## Rhodotorula toruloides RHTO_01067 (Uracil phosphoribosyltransferase)

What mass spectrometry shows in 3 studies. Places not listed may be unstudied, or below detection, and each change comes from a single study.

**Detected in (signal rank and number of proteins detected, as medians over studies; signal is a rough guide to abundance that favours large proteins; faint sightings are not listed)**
* cultured cells; rank 1100 of 2800 (3 studies, 600 to 1200)

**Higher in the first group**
* Rhodotorula toruloides cells grown on xylose in batch bioreactors; 120 h stationary phase vs 48 h exponential phase: 1.6× (n=3)
* Rhodotorula toruloides cells grown on xylose in batch bioreactors; 168 h late stationary phase vs 48 h exponential phase: 1.6× (n=3)
* Rhodotorula toruloides cells grown on xylose in batch bioreactors; adapted strain with 20 mmol/L H2O2 (171 h) vs parental strain without H2O2 (168 h), both in late stationary phase: 1.8× (n=3)